== Clomiphene citrate (5 µM) and the secretome of human fallopian tube secretory epithelial cells ==

Secretory epithelial cells grown from human fallopian tube tissue were exposed to 5 µM clomiphene citrate or left untreated for 24 h, then conditioned in serum-free medium for another 24 h, and the released proteins were compared. Clomiphene citrate is a selective estrogen receptor modulator given to induce ovulation; like other cationic amphiphilic drugs it can also disturb cellular cholesterol handling.

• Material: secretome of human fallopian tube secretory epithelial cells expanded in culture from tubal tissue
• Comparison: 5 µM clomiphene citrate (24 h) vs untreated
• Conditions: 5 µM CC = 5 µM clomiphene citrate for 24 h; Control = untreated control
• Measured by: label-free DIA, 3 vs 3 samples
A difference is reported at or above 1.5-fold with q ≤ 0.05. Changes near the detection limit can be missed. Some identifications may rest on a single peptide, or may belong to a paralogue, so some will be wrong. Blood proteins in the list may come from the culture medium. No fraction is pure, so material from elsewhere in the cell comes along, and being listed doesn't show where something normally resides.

Of 1092 proteins compared, 21 were higher and 31 lower in “5 µM CC” than in “Control”.

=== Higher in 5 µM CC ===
• ERAP1, Endoplasmic reticulum aminopeptidase 1  3.9×, 2/2 agree
• FDPS, Farnesyl pyrophosphate synthase  3×, 3/3 agree
• DSP, Desmoplakin  2.6×, 3/3 agree
• PADI2, Protein-arginine deiminase type-2  2.4×, 3/3 agree
• ARG1, Arginase-1  2.3×, 3/3 agree
• MMP14, Matrix metalloproteinase-14  2.2×, 3/3 agree
• MAPK15, Mitogen-activated protein kinase 15  2.2×, 3/3 agree
• RARRES2, Retinoic acid receptor responder protein 2  2.1×, 3/3 agree
• SPON2, Spondin-2  1.9×, 3/3 agree
• FABP5, Fatty acid-binding protein 5  1.9×, 3/3 agree
• S100A14, Protein S100-A14  1.9×, 3/3 agree
• CORO1B, Coronin-1B  1.8×, 3/3 agree
• FASN, Fatty acid synthase  1.8×, 3/3 agree
• PAMR1, Inactive serine protease PAMR1  1.8×, 3/3 agree
• PSG5, Pregnancy-specific beta-1-glycoprotein 5  1.8×, 3/3 agree
• SPOCK1, Testican-1  1.8×, 3/3 agree
• GLS, Glutaminase kidney isoform, mitochondrial  1.7×, 3/3 agree
• CAPN1, Calpain-1 catalytic subunit  1.7×, 3/3 agree
• IDH1, Isocitrate dehydrogenase [NADP] cytoplasmic  1.6×, 3/3 agree
• CD151, CD151 antigen  1.5×, 3/3 agree
• SH3BGRL3, SH3 domain-binding glutamic acid-rich-like protein 3  1.5×, 3/3 agree

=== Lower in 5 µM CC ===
• TRIM16, Tripartite motif-containing protein 16  5.7×, 3/3 agree
• NPPB, Natriuretic peptides B  4.5×, 3/3 agree
• CTSC, Dipeptidyl peptidase 1  2.9×, 3/3 agree
• PPP2CB/PPP2CA, Serine/threonine-protein phosphatase 2A catalytic subunit beta isoform  2.6×, 3/3 agree
• NUCB2, Nucleobindin-2  2.5×, 2/2 agree
• AXL, Tyrosine-protein kinase receptor UFO  2.5×, 3/3 agree
• IL6, Interleukin-6  2.3×, 3/3 agree
• IGFBP3, Insulin-like growth factor-binding protein 3  2.2×, 3/3 agree
• ISG15, Ubiquitin-like protein ISG15  2×, 3/3 agree
• RAET1G/ULBP2/RAET1L, UL-16 binding protein 5  1.9×, 3/3 agree
• ESM1, Endothelial cell-specific molecule 1  1.9×, 3/3 agree
• ITGA5, Integrin alpha-5  1.9×, 3/3 agree
• MAN2A1, Alpha-mannosidase 2  1.9×, 3/3 agree
• RHBDL3, Rhomboid-related protein 3  1.9×, 3/3 agree
• THBS1, Thrombospondin-1  1.7×, 3/3 agree
• CCL2, C-C motif chemokine 2  1.7×, 3/3 agree
• BMP1/TLL2, Bone morphogenetic protein 1  1.7×, 3/3 agree
• PTMS, Parathymosin  1.6×, 3/3 agree
• CCN2, CCN family member 2  1.6×, 3/3 agree
• CXCL6/CXCL5, C-X-C motif chemokine 6  1.6×, 3/3 agree
• FSTL1, Follistatin-related protein 1  1.6×, 3/3 agree
• KLK6, Kallikrein-6  1.6×, 3/3 agree
• RPS12, Small ribosomal subunit protein eS12  1.6×, 3/3 agree
• FSTL3, Follistatin-related protein 3  1.6×, 3/3 agree
• SRGN, Serglycin  1.6×, 3/3 agree
• SERPINE1, Plasminogen activator inhibitor 1  1.6×, 3/3 agree
• RPL3, Large ribosomal subunit protein uL3  1.6×, 3/3 agree
• TUBB6, Tubulin beta-6 chain  1.5×, 3/3 agree
• SDC4, Syndecan-4  1.5×, 3/3 agree
• SEMA7A, Semaphorin-7A  1.5×, 3/3 agree
• CXCL8, Interleukin-8  1.5×, 3/3 agree

Lower levels after treatment include a cluster of inflammatory and wound-response secreted proteins: IL6, CXCL8, CCL2, CXCL6, thrombospondin-1, plasminogen activator inhibitor 1 and CCN2. Among the higher rows are lipid-synthesis enzymes (farnesyl pyrophosphate synthase, fatty acid synthase), consistent with a response of sterol and fatty acid synthesis to the drug. The material is conditioned medium, so intracellular proteins in the list reach it through cell leakage or vesicles rather than classical secretion.